Calnexin-like 1 (VIT_01s0150g00400), Vitis vinifera [D7TFL3]

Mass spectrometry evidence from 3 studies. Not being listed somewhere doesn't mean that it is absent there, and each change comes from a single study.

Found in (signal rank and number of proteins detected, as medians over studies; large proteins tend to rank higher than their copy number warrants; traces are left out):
* berry skin | rank 130 of 1000 (1 study)
* berry skin (Vitis vinifera with Vitis berlandieri with Vitis riparia) | rank 150 of 1000 (1 study)
* berry skin (Vitis vinifera with Vitis labrusca) | rank 180 of 820 (1 study)
* leaf petiole | rank 570 of 3900 (1 study)
* leaf (Vitis vinifera with Grapevine red blotch virus) | rank 710 of 3000 (1 study)
* leaf petiole (Vitis vinifera with Grapevine red blotch virus) | rank 890 of 4000 (1 study)
* leaf | rank 820 of 2900 (1 study)
* berry mesocarp | rank 740 of 1400 (1 study)
* young leaf (Vitis vinifera with Grapevine red blotch virus) | rank 1300 of 2400 (1 study)
* young leaf | rank 1400 of 2400 (1 study)

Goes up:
* post-veraison vs pre-veraison — berry mesocarp of Niagara Rosada grapevine — 1.9× (n=3)